## Nmi (N-myc (and STAT) interactor), Rattus norvegicus

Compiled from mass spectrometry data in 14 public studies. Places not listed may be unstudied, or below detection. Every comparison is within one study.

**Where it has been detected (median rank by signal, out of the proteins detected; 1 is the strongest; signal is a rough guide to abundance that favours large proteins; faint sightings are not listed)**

  NR8383 cells — rank 1400 of 6000 (1 study)
  Sertoli cells — rank 2000 of 4400 (1 study)
  lung — rank 2800 of 7600 (2 studies, 2400 to 3200)
  prostate — rank 2600 of 3900 (1 study)
  submandibular gland — rank 3000 of 4700 (1 study)
  cultured neuronal cells — rank 3500 of 6300 (1 study)
  kidney — rank 3500 of 5100 (1 study)
  glomerulus — rank 3900 of 6200 (1 study)
  liver — rank 3800 of 5900 (2 studies, 3000 to 4600)
  INS-1E cells — rank 5200 of 10000 (1 study)
  bone marrow mesenchymal stromal cells — rank 4500 of 7300 (1 study)
  neurointermediate lobe of pituitary — rank 4600 of 7400 (2 studies, 3800 to 5400)

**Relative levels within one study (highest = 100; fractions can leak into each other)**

  skeletal muscle 100, lung 88, kidney 48, testis 17
  fractions of INS-1E cells: nucleus 100, cytoplasm 99, whole 41, membranes 11

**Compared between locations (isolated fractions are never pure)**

  cytoplasm vs total lysate — Rattus norvegicus INS-1E cells — 1.8x higher (n=3)
  membrane fraction vs total lysate — Rattus norvegicus INS-1E cells — 4.1x lower (n=3)
  nucleus vs total lysate — Rattus norvegicus INS-1E cells — 2.3x higher (n=3)
  lung vs kidney — Rattus norvegicus — 1.7x higher (n=4)
  leg muscle vs kidney — Rattus norvegicus — 2.2x higher (n=4)